Extracellular vesicle proteome of unstimulated human CD8+ T cells (rows 1–288 of 576)

Cytotoxic (CD8+) T cells were purified from donor blood and left unstimulated. They were cultured without serum for 48 hours. The vesicles they shed into the medium were then isolated by differential centrifugation and size-exclusion chromatography.

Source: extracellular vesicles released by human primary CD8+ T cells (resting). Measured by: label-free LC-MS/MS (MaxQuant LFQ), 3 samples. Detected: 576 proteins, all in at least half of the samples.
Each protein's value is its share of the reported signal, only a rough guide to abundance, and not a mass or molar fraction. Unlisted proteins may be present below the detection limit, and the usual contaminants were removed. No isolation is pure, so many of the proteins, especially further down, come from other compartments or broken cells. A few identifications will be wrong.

Symbol	Protein name	Share (%)	Seen in	Known location
H4C1	Histone H4	12	3/3	nucleus and chromosome
ACTG1	Actin gamma 1	12	3/3	
H2BC13/H2BC14/H2BC15/…	Histone H2B type 1-L	9.2	3/3	nucleus and chromosome
H2AC18/H2AC20	Histone H2A type 2-A	5.2	3/3	nucleus and chromosome
H3C15	Histone H3.2	5.1	3/3	nucleus and chromosome
ANXA6	Annexin A6	3.6	3/3	cytoplasm and melanosome
MSN	Moesin	3.3	3/3	cell membrane and cytoplasm
PTPRC	Receptor-type tyrosine-protein phosphatase C	1.5	3/3	cell membrane and membrane raft
MYH9	Myosin-9	1.2	3/3	cytoplasm and cytoskeleton
HLA-A	HLA class I histocompatibility antigen, A alpha chain	1.1	3/3	cell membrane and endoplasmic reticulum
CFL1	Cofilin-1	1.1	3/3	nucleus and cytoplasm
B2M	Beta-2-microglobulin	1.1	3/3	secreted and cell surface
H1-2	Histone H1.2	1.1	3/3	nucleus and chromosome
GAPDH	Glyceraldehyde-3-phosphate dehydrogenase	0.9	3/3	cytoplasm and cytosol
ANXA2/ANXA2P2	Annexin A2	0.89	3/3	secreted and extracellular space
PKM	Pyruvate kinase PKM	0.85	3/3	cytoplasm and nucleus
EZR	Ezrin	0.83	3/3	apical cell membrane and cell projection
ENO1	Alpha-enolase	0.82	3/3	cytoplasm and cell membrane
LCP1	Plastin-2	0.74	3/3	cytoplasm and cytoskeleton
ANXA1	Annexin A1	0.74	3/3	nucleus and cytoplasm
FLNA	Filamin-A	0.67	3/3	cytoplasm and cell cortex
YWHAZ	14-3-3 protein zeta/delta	0.67	3/3	cytoplasm and melanosome
VIM	Vimentin	0.63	3/3	cytoplasm and cytoskeleton
CALM3/CALM2/CALM1	Calmodulin-3	0.62	3/3	cytoplasm and cytoskeleton
GNAI2	Guanine nucleotide-binding protein G(i) subunit alpha-2	0.61	3/3	cytoplasm and cytoskeleton
CORO1A	Coronin-1A	0.61	3/3	cytoplasm and cytoskeleton
CLIC1	Chloride intracellular channel protein 1	0.58	3/3	nucleus and cytoplasm
ACTC1/ACTG2/ACTA2/…	Actin, alpha cardiac muscle 1	0.56	3/3	cytoplasm and cytoskeleton
ALDOA	Fructose-bisphosphate aldolase A	0.51	3/3	cytoplasm and myofibril
CLTC	Clathrin heavy chain 1	0.5	3/3	cytoplasmic vesicle membrane and membrane
PFN1	Profilin-1	0.49	3/3	cytoplasm and cytoskeleton
HLA-DRA	HLA class II histocompatibility antigen, DR alpha chain	0.48	3/3	cell membrane and endoplasmic reticulum
CD44	CD44 antigen	0.46	3/3	cell membrane and cell projection
TUBA1B	Tubulin alpha-1B chain	0.45	3/3	cytoplasm and cytoskeleton
ITGB2	Integrin beta-2	0.44	3/3	cell membrane and membrane raft
HSP90AB1	Heat shock protein HSP 90-beta	0.44	3/3	cytoplasm and melanosome
HSPA8	Heat shock cognate 71 kDa protein	0.4	3/3	cytoplasm and melanosome
CD53	Leukocyte surface antigen CD53	0.4	3/3	cell membrane and cell junction
H3-7	Histone H3-7	0.4	3/3	nucleus and chromosome
ITGAL	Integrin alpha-L	0.39	3/3	cell membrane
HLA-B	HLA class I histocompatibility antigen, B alpha chain	0.38	3/3	cell membrane and endoplasmic reticulum
ACTN4	Alpha-actinin-4	0.37	3/3	nucleus and cytoplasm
NHERF1	Na(+)/H(+) exchange regulatory cofactor NHE-RF1	0.36	3/3	cytoplasm and apical cell membrane
EEF1A1/EEF1A1P5	Elongation factor 1-alpha 1	0.36	3/3	cytoplasm and nucleus
EHD1	EH domain-containing protein 1	0.33	3/3	recycling endosome membrane and early endosome membrane
ANXA5	Annexin A5	0.31	3/3	
RAP1B	Ras-related protein Rap-1b	0.3	3/3	cell membrane and cytoplasm
MYO1G	Unconventional myosin-Ig	0.29	3/3	cell membrane and cell projection
TPM3	Tropomyosin 3	0.28	3/3	
WDR1	WD repeat-containing protein 1	0.28	3/3	cytoplasm and cytoskeleton
GNB1	Guanine nucleotide-binding protein G(I)/G(S)/G(T) subunit beta-1	0.26	3/3	
IQGAP1	Ras GTPase-activating-like protein IQGAP1	0.26	3/3	cell membrane and nucleus
PGK1	Phosphoglycerate kinase 1	0.25	3/3	cytoplasm and cytosol
PPIA	Peptidyl-prolyl cis-trans isomerase A	0.24	3/3	cytoplasm and secreted
ACTR3	Actin-related protein 3	0.24	3/3	cytoplasm and cytoskeleton
ARHGDIB	Rho GDP-dissociation inhibitor 2	0.24	3/3	cytoplasm and cytosol
RAC2	Ras-related C3 botulinum toxin substrate 2	0.24	3/3	cytoplasm
YWHAB	14-3-3 protein beta/alpha	0.23	3/3	cytoplasm and melanosome
HLA-C	HLA class I histocompatibility antigen, C alpha chain	0.23	3/3	cell membrane and endoplasmic reticulum
SPTAN1	Spectrin alpha chain, non-erythrocytic 1	0.22	3/3	cytoplasm and cytoskeleton
RPS27A	Ubiquitin-ribosomal protein eS31 fusion protein	0.21	3/3	cytoplasm and nucleus
ANXA11	Annexin A11	0.21	3/3	cytoplasm and melanosome
TUBB4B	Tubulin beta-4B chain	0.2	3/3	cytoplasm and cytoskeleton
ATP1A1	Sodium/potassium-transporting ATPase subunit alpha-1	0.2	3/3	cell membrane and basolateral cell membrane
H1-5	Histone H1.5	0.2	3/3	nucleus and chromosome
CD82	CD82 antigen	0.2	3/3	cell membrane and cytoplasmic vesicle
MS4A1	B-lymphocyte antigen CD20	0.19	3/3	cell membrane
MVP	Major vault protein	0.19	3/3	cytoplasm and nucleus
CD81	CD81 antigen	0.19	3/3	cell membrane and basolateral cell membrane
CAP1	Adenylyl cyclase-associated protein 1	0.19	3/3	cell membrane
LDHA	L-lactate dehydrogenase A chain	0.18	3/3	cytoplasm
VCP	Transitional endoplasmic reticulum ATPase	0.18	3/3	cytoplasm and cytosol
TLN1	Talin-1	0.18	3/3	cell projection and ruffle membrane
LDHB	L-lactate dehydrogenase B chain	0.18	3/3	cytoplasm and mitochondrion
ITGA4	Integrin alpha-4	0.17	3/3	membrane
EEF2	Elongation factor 2	0.17	3/3	cytoplasm and nucleus
FTH1	Ferritin heavy chain	0.17	3/3	cytoplasm and lysosome
HLA-DRB1	HLA class II histocompatibility antigen, DRB1 beta chain	0.16	3/3	cell membrane and endoplasmic reticulum
FTL	Ferritin light chain	0.16	3/3	cytoplasmic vesicle and autophagosome
TPI1	Triosephosphate isomerase	0.16	3/3	cytoplasm
LCK	Tyrosine-protein kinase Lck	0.14	3/3	cell membrane and cytoplasm
NUMA1	Nuclear mitotic apparatus protein 1	0.14	3/3	nucleus and nucleoplasm
SPTBN1	Spectrin beta chain, non-erythrocytic 1	0.14	3/3	cytoplasm and cytoskeleton
RHOA	Transforming protein RhoA	0.14	3/3	cell membrane and cytoplasm
IGLL5/IGLC1	Immunoglobulin lambda-like polypeptide 5	0.14	3/3	secreted
SPN	Leukosialin	0.14	3/3	membrane and cell projection
PTPN6	Tyrosine-protein phosphatase non-receptor type 6	0.13	3/3	cytoplasm and nucleus
CD3E	T-cell surface glycoprotein CD3 epsilon chain	0.13	3/3	cell membrane
ARPC1B	Actin-related protein 2/3 complex subunit 1B	0.13	3/3	cytoplasm and cytoskeleton
BASP1	Brain acid soluble protein 1	0.13	3/3	cell membrane and cell projection
HSP90AA1	Heat shock protein HSP 90-alpha	0.13	3/3	nucleus and cytoplasm
SDCBP	Syntenin-1	0.12	3/3	cell junction and focal adhesion
ICAM3	Intercellular adhesion molecule 3	0.11	3/3	membrane
CD247	T-cell surface glycoprotein CD3 zeta chain	0.11	3/3	cell membrane
ANXA4	Annexin A4	0.11	3/3	zymogen granule membrane
CD5	T-cell surface glycoprotein CD5	0.11	3/3	cell membrane
ARF1	ADP-ribosylation factor 1	0.1	3/3	Golgi and synapse
GPI	Glucose-6-phosphate isomerase	0.1	3/3	cytoplasm and secreted
C16orf54	Transmembrane protein C16orf54	0.1	3/3	membrane
ACTR2	Actin-related protein 2	0.1	3/3	cytoplasm and cytoskeleton
TUBB	Tubulin beta chain	0.1	3/3	cytoplasm and cytoskeleton
ARPC4	Actin-related protein 2/3 complex subunit 4	0.099	3/3	cytoplasm and cytoskeleton
CDC42	Cell division control protein 42 homolog	0.098	3/3	cell membrane and cytoplasm
RPSA	Small ribosomal subunit protein uS2	0.097	3/3	cell membrane and cytoplasm
IGSF8	Immunoglobulin superfamily member 8	0.096	3/3	cell membrane
ARPC2	Actin-related protein 2/3 complex subunit 2	0.096	3/3	cytoplasm and cytoskeleton
PSMA7	Proteasome subunit alpha type-7	0.096	3/3	cytoplasm and nucleus
RACK1	Small ribosomal subunit protein RACK1	0.094	3/3	cell membrane and cytoplasm
SELPLG	P-selectin glycoprotein ligand 1	0.093	3/3	membrane
IQGAP2	Ras GTPase-activating-like protein IQGAP2	0.092	3/3	
CAPZA1	F-actin-capping protein subunit alpha-1	0.092	3/3	cytoplasm and cytoskeleton
STAT1	Signal transducer and activator of transcription 1-alpha/beta	0.091	3/3	cytoplasm and nucleus
MYL6	Myosin light chain 6	0.091	3/3	
GDI2	Rab GDP dissociation inhibitor beta	0.09	3/3	cytoplasm and membrane
RPS3	Small ribosomal subunit protein uS3	0.089	3/3	cytoplasm and nucleus
LGALS1	Galectin-1	0.088	3/3	secreted and extracellular space
RAN	GTP-binding nuclear protein Ran	0.086	3/3	nucleus and cytoplasm
SIT1	Signaling threshold-regulating transmembrane adapter 1	0.086	3/3	cell membrane
PDCD6IP	Programmed cell death 6-interacting protein	0.086	3/3	cytoplasm and cytosol
RHOG	Rho-related GTP-binding protein RhoG	0.086	3/3	cell membrane
ICAM1	Intercellular adhesion molecule 1	0.086	3/3	membrane
FASN	Fatty acid synthase	0.085	3/3	cytoplasm and melanosome
CD48	CD48 antigen	0.081	3/3	cell membrane and membrane raft
STK10	Serine/threonine-protein kinase 10	0.081	3/3	cell membrane
ITGB1	Integrin beta-1	0.08	3/3	cell membrane and cell projection
TPM4	Tropomyosin alpha-4 chain	0.08	3/3	cytoplasm and cytoskeleton
CD37	Leukocyte antigen CD37	0.078	3/3	cell membrane
MACROH2A1	Core histone macro-H2A.1	0.077	3/3	nucleus and chromosome
PTPRCAP	Protein tyrosine phosphatase receptor type C-associated protein	0.075	3/3	membrane
SLC3A2	Amino acid transporter heavy chain SLC3A2	0.074	3/3	apical cell membrane and cell membrane
LGALS3BP	Galectin-3-binding protein	0.073	2/3	secreted and extracellular space
XRCC6	X-ray repair cross-complementing protein 6	0.073	3/3	nucleus and chromosome
PRDX1	Peroxiredoxin-1	0.072	3/3	cytoplasm and melanosome
H2AZ2/H2AZ1	Histone H2A.V	0.072	3/3	nucleus and chromosome
UBA1	Ubiquitin-like modifier-activating enzyme 1	0.072	3/3	cytoplasm and mitochondrion
PSMA1	Proteasome subunit alpha type-1	0.071	3/3	cytoplasm and nucleus
CXCR4	C-X-C chemokine receptor type 4	0.069	3/3	cell membrane and cell junction
AHNAK	Neuroblast differentiation-associated protein AHNAK	0.068	3/3	nucleus
CCT2	T-complex protein 1 subunit beta	0.068	3/3	cytoplasm
CCT6A	T-complex protein 1 subunit zeta	0.068	3/3	cytoplasm
CCT8	T-complex protein 1 subunit theta	0.067	3/3	cytoplasm and cytoskeleton
GNAI3	Guanine nucleotide-binding protein G(i) subunit alpha-3	0.067	3/3	cytoplasm and cell membrane
CYFIP2	Cytoplasmic FMR1-interacting protein 2	0.066	3/3	cytoplasm and nucleus
EIF3L	Eukaryotic translation initiation factor 3 subunit L	0.066	3/3	cytoplasm
ADAM10	Disintegrin and metalloproteinase domain-containing protein 10	0.066	3/3	cell membrane and Golgi
TAGLN2	Transgelin-2	0.065	3/3	
ACTN1	Alpha-actinin-1	0.064	3/3	cytoplasm and cytoskeleton
TCP1	T-complex protein 1 subunit alpha	0.063	3/3	cytoplasm and cytosol
COTL1	Coactosin-like protein	0.063	3/3	cytoplasm and cytoskeleton
PGAM1	Phosphoglycerate mutase 1	0.063	3/3	
CCT5	T-complex protein 1 subunit epsilon	0.062	3/3	cytoplasm and cytoskeleton
PSMA6	Proteasome subunit alpha type-6	0.062	3/3	cytoplasm and nucleus
HLA-DPA1	HLA class II histocompatibility antigen, DP alpha 1 chain	0.061	3/3	cell membrane and endoplasmic reticulum
HLA-DQB1	HLA class II histocompatibility antigen, DQ beta 1 chain	0.06	2/3	cell membrane and endoplasmic reticulum
CALR	Calreticulin	0.06	3/3	endoplasmic reticulum and cytoplasm
RAB8A	Ras-related protein Rab-8A	0.058	3/3	cell membrane and Golgi
CCT3	T-complex protein 1 subunit gamma	0.058	3/3	cytoplasm
ARHGDIA	Rho GDP-dissociation inhibitor 1	0.057	3/3	cytoplasm
STOM	Stomatin	0.057	3/3	cell membrane and cytoplasm
CD6	T-cell differentiation antigen CD6	0.056	3/3	cell membrane and secreted
GNB2	Guanine nucleotide-binding protein G(I)/G(S)/G(T) subunit beta-2	0.056	3/3	cytoplasm and perinuclear region
CCT4	T-complex protein 1 subunit delta	0.055	3/3	cytoplasm and melanosome
CD3D	T-cell surface glycoprotein CD3 delta chain	0.054	3/3	cell membrane
TRB/TRBC2	T cell receptor beta chain MC.7.G5	0.054	3/3	cell membrane
EIF4A1	Eukaryotic initiation factor 4A-I	0.054	3/3	cytoplasm and perinuclear region
FERMT3	Fermitin family homolog 3	0.053	3/3	cell projection and podosome
XRCC5	X-ray repair cross-complementing protein 5	0.053	3/3	nucleus and nucleolus
CAPZB	F-actin-capping protein subunit beta	0.052	3/3	
BANF1	Barrier-to-autointegration factor	0.052	3/3	nucleus and chromosome
EHD4	EH domain-containing protein 4	0.051	3/3	early endosome membrane and recycling endosome membrane
RPS8	Small ribosomal subunit protein eS8	0.051	3/3	cytoplasm and membrane
ADGRE5	Adhesion G protein-coupled receptor E5	0.051	3/3	cell membrane and secreted
PPP1CA	Serine/threonine-protein phosphatase PP1-alpha catalytic subunit	0.051	3/3	cytoplasm and nucleus
PSMB8	Proteasome subunit beta type-8	0.05	3/3	cytoplasm and nucleus
PAG1	Phosphoprotein associated with glycosphingolipid-enriched microdomains 1	0.05	3/3	cell membrane
PSMA5	Proteasome subunit alpha type-5	0.05	3/3	cytoplasm and nucleus
CD3G	T-cell surface glycoprotein CD3 gamma chain	0.05	3/3	cell membrane
DPP4	Dipeptidyl peptidase 4	0.05	3/3	secreted and cell membrane
PTMA	Prothymosin alpha	0.049	3/3	nucleus
GSTP1	Glutathione S-transferase P	0.049	3/3	cytoplasm and mitochondrion
FMNL1	Formin-like protein 1	0.049	3/3	cytoplasm and cell membrane
SLC1A5	Neutral amino acid transporter B(0)	0.049	3/3	cell membrane and melanosome
CD47	Leukocyte surface antigen CD47	0.048	3/3	cell membrane
ARPC3	Actin-related protein 2/3 complex subunit 3	0.048	3/3	cytoplasm and cytoskeleton
CCT7	T-complex protein 1 subunit eta	0.048	3/3	cytoplasm
ANXA7	Annexin A7	0.048	3/3	
GLIPR2	Golgi-associated plant pathogenesis-related protein 1	0.047	3/3	Golgi
GNG2	Guanine nucleotide-binding protein G(I)/G(S)/G(O) subunit gamma-2	0.047	3/3	cell membrane
LMNB1	Lamin-B1	0.047	3/3	nucleus
TPR	Nucleoprotein TPR	0.047	3/3	nucleus and nuclear pore complex
SLC44A2	Choline transporter-like protein 2	0.046	3/3	cell membrane and mitochondrion
YWHAE	14-3-3 protein epsilon	0.046	3/3	nucleus and cytoplasm
ARPC5	Actin-related protein 2/3 complex subunit 5	0.046	3/3	cytoplasm and cytoskeleton
HNRNPA2B1	Heterogeneous nuclear ribonucleoproteins A2/B1	0.045	3/3	nucleus and nucleoplasm
CD2	T-cell surface antigen CD2	0.045	2/3	cell membrane
RPLP0/RPLP0P6	Large ribosomal subunit protein uL10	0.045	3/3	nucleus and cytoplasm
PSMB1	Proteasome subunit beta type-1	0.044	3/3	cytoplasm and nucleus
ITGAM	Integrin alpha-M	0.044	3/3	cell membrane and membrane raft
RPLP2	Large ribosomal subunit protein P2	0.043	3/3	
RFTN1	Raftlin	0.043	3/3	cell membrane and cytoplasm
PSMA2	Proteasome subunit alpha type-2	0.043	3/3	cytoplasm and nucleus
RPS18	Small ribosomal subunit protein uS13	0.043	3/3	cytoplasm
RPS9	Small ribosomal subunit protein uS4	0.042	3/3	cytoplasm and nucleus
RPL6	Large ribosomal subunit protein eL6	0.042	3/3	cytoplasm and cytosol
CIB1	Calcium and integrin-binding protein 1	0.041	3/3	membrane and cell membrane
YBX1	Y-box-binding protein 1	0.041	3/3	cytoplasm and nucleus
ARF6	ADP-ribosylation factor 6	0.041	3/3	cytoplasm and cytosol
LSP1	Lymphocyte-specific protein 1	0.04	3/3	cell membrane
RAB35	Ras-related protein Rab-35	0.04	3/3	cell membrane and membrane
RPL5	Large ribosomal subunit protein uL18	0.04	3/3	cytoplasm and nucleus
RPL7	Large ribosomal subunit protein uL30	0.04	3/3	cytoplasm
RPL4	Large ribosomal subunit protein uL4	0.039	3/3	cytoplasm
SRGN	Serglycin	0.039	3/3	cytoplasmic granule and cytolytic granule
RPS2	Small ribosomal subunit protein uS5	0.039	3/3	cytoplasm and nucleus
TSPAN14	Tetraspanin-14	0.039	3/3	cell membrane
TFRC	Transferrin receptor protein 1	0.038	3/3	cell membrane and melanosome
BSG	Basigin	0.038	3/3	melanosome and cell membrane
RPS5	Small ribosomal subunit protein uS7	0.038	3/3	cytoplasm and nucleus
TKT	Transketolase	0.038	3/3	
RPL7A	Large ribosomal subunit protein eL8	0.037	3/3	cytoplasm
HSPA5	Endoplasmic reticulum chaperone BiP	0.037	3/3	endoplasmic reticulum and melanosome
RPL18	Large ribosomal subunit protein eL18	0.037	3/3	cytoplasm and cytosol
HSPA1B/HSPA1A	Heat shock 70 kDa protein 1B	0.036	3/3	cytoplasm and cytoskeleton
RPL3	Large ribosomal subunit protein uL3	0.036	3/3	nucleus and nucleolus
PSME1	Proteasome activator complex subunit 1	0.036	3/3	
CD8A	T-cell surface glycoprotein CD8 alpha chain	0.036	3/3	cell membrane and secreted
RPS4X	Small ribosomal subunit protein eS4, X isoform	0.036	3/3	cytoplasm and nucleus
YWHAG	14-3-3 protein gamma	0.035	3/3	cytoplasm and cytosol
HLA-DQA1	HLA class II histocompatibility antigen, DQ alpha 1 chain	0.035	2/3	cell membrane and endoplasmic reticulum
HSPD1	60 kDa heat shock protein, mitochondrial	0.035	3/3	mitochondrion
CD38	ADP-ribosyl cyclase/cyclic ADP-ribose hydrolase 1	0.034	3/3	cell surface and membrane
SRI	Sorcin	0.034	3/3	cytoplasm and sarcoplasmic reticulum membrane
PSMB2	Proteasome subunit beta type-2	0.034	3/3	cytoplasm and nucleus
PSMB4	Proteasome subunit beta type-4	0.034	3/3	cytoplasm and nucleus
RASAL3	RAS protein activator like-3	0.034	3/3	cytoplasm and cell cortex
MECP2	Methyl-CpG-binding protein 2	0.033	3/3	nucleus
PSMA3	Proteasome subunit alpha type-3	0.033	2/3	cytoplasm and nucleus
PDCD6	Programmed cell death protein 6	0.033	3/3	endoplasmic reticulum and cytoplasmic vesicle
EPB41	Protein 4.1	0.032	3/3	cytoplasm and cytoskeleton
RAB11B	Ras-related protein Rab-11B	0.032	3/3	recycling endosome membrane and cytoplasmic vesicle
APOE	Apolipoprotein E	0.032	3/3	secreted and extracellular space
YWHAQ	14-3-3 protein theta	0.032	3/3	cytoplasm
PSMA4	Proteasome subunit alpha type-4	0.032	3/3	cytoplasm and nucleus
RAB7A	Ras-related protein Rab-7a	0.032	3/3	cytoplasmic vesicle and phagosome membrane
RAB5C	Ras-related protein Rab-5C	0.032	3/3	cell membrane and early endosome membrane
SEPTIN7	Septin-7	0.032	3/3	cytoplasm and chromosome
EEF1G	Elongation factor 1-gamma	0.032	3/3	
RAP2C	Ras-related protein Rap-2c	0.032	3/3	cytoplasm and recycling endosome membrane
CD4	T-cell surface glycoprotein CD4	0.032	2/3	cell membrane
RPS3A	Small ribosomal subunit protein eS1	0.032	3/3	cytoplasm and nucleus
HNRNPK	Heterogeneous nuclear ribonucleoprotein K	0.031	3/3	cytoplasm and nucleus
TPP2	Tripeptidyl-peptidase 2	0.031	3/3	cytoplasm and nucleus
TOP1	DNA topoisomerase 1	0.031	2/3	nucleus and nucleolus
PSMB10	Proteasome subunit beta type-10	0.031	3/3	cytoplasm and nucleus
MARCKS	Myristoylated alanine-rich C-kinase substrate	0.03	3/3	cell membrane and cytoplasm
RAB8B	Ras-related protein Rab-8B	0.03	3/3	cell membrane and cytoplasmic vesicle
DIP2B	Disco-interacting protein 2 homolog B	0.03	3/3	cell projection and dendrite
MYL12A/MYL12B/MYL9	Myosin regulatory light chain 12A	0.029	3/3	
NCKAP1L	Nck-associated protein 1-like	0.029	3/3	cell membrane and cytoplasm
HNRNPU	Heterogeneous nuclear ribonucleoprotein U	0.029	3/3	nucleus and chromosome
SAMHD1	Deoxynucleoside triphosphate triphosphohydrolase SAMHD1	0.029	3/3	nucleus and chromosome
UGP2	UTP--glucose-1-phosphate uridylyltransferase	0.029	3/3	cytoplasm
PLSCR3	Phospholipid scramblase 3	0.029	3/3	mitochondrion and nucleus
GYG1	Glycogenin-1	0.029	2/3	cytoplasm and nucleus
ATP1B3	Sodium/potassium-transporting ATPase subunit beta-3	0.028	3/3	apical cell membrane and basolateral cell membrane
RPL12	Large ribosomal subunit protein uL11	0.028	3/3	cytoplasm
FLOT2	Flotillin-2	0.028	3/3	cell membrane and membrane
NCL	Nucleolin	0.028	2/3	nucleus and nucleolus
RPL11	Large ribosomal subunit protein uL5	0.028	3/3	nucleus and nucleolus
S100A11	Protein S100-A11	0.028	3/3	cytoplasm and nucleus
PSMB9	Proteasome subunit beta type-9	0.028	3/3	cytoplasm and nucleus
PSME2	Proteasome activator complex subunit 2	0.028	3/3	
S100A4	Protein S100-A4	0.028	2/3	secreted and nucleus
S100A6	Protein S100-A6	0.027	2/3	nucleus and cytoplasm
PSMB3	Proteasome subunit beta type-3	0.027	3/3	cytoplasm and nucleus
CPNE1	Copine-1	0.026	3/3	nucleus and cytoplasm
WARS1	Tryptophan--tRNA ligase, cytoplasmic	0.026	3/3	cytoplasm
DYNC1H1	Cytoplasmic dynein 1 heavy chain 1	0.026	3/3	cytoplasm and cytoskeleton
HSP90B1	Endoplasmin	0.026	3/3	endoplasmic reticulum and sarcoplasmic reticulum lumen
GNAS	Guanine nucleotide-binding protein G(s) subunit alpha isoforms XLas	0.026	3/3	cell membrane and apical cell membrane
BST2	Bone marrow stromal antigen 2	0.026	3/3	Golgi and cell membrane
RPL15	Large ribosomal subunit protein eL15	0.026	3/3	cytoplasm
RPS16	Small ribosomal subunit protein uS9	0.026	3/3	cytoplasm and nucleus
SLC1A4	Neutral amino acid transporter A	0.026	3/3	membrane and melanosome
LAP3	Cytosol aminopeptidase	0.025	3/3	cytoplasm
PEBP1	Phosphatidylethanolamine-binding protein 1	0.025	3/3	cytoplasm
RPL30	Large ribosomal subunit protein eL30	0.025	3/3	cytoplasm
FLOT1	Flotillin-1	0.025	3/3	cell membrane and endosome

Core histones H4, H2A, H2B and H3 sit alongside actin at the top. Histones in vesicle preparations often come from chromatin released by dying cells rather than from vesicle cargo. Below them are typical lymphocyte surface and cytoskeletal proteins, such as moesin, CD45, LFA-1 integrin chains and CD44, while the CD8 alpha chain is detected at low abundance.